Probable pyridoxamine 5'-phosphate oxidase (SPAC1093.02) in Schizosaccharomyces pombe

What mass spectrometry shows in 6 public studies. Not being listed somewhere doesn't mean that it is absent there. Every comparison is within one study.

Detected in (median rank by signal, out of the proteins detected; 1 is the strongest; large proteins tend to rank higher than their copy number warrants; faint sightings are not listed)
  cultured cells — #470 of 1800 (4 studies, 400 to 600)

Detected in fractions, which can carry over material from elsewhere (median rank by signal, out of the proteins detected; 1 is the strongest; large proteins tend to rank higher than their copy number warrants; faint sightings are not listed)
  cultured cells, culture medium — #550 of 2800 (1 study)

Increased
  phosphate-free medium for 8 h vs before starvation [Schizosaccharomyces pombe whole-cell lysates]: 1.3×
  phosphate starvation for 12 h vs phosphate-replete medium [culture medium of Schizosaccharomyces pombe cells grown in defined synthetic medium for 12 h]: 1.7× (n=3)

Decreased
  thiamine (3 h, slp1 repression) vs no thiamine (3 h) [fission yeast p41-nmt1:slp1 cells grown in EMM]: 1.5× (n=4)
  thiamine (4 h, slp1 repression) vs 0 h [fission yeast p41-nmt1:slp1 cells grown in EMM]: 1.7× (n=4)
  thiamine (5 h, slp1 repression) vs 0 h [fission yeast p41-nmt1:slp1 cells grown in EMM]: 2.2× (n=4)
  thiamine (6 h, slp1 repression) vs 0 h [fission yeast p41-nmt1:slp1 cells grown in EMM]: 2.2× (n=4)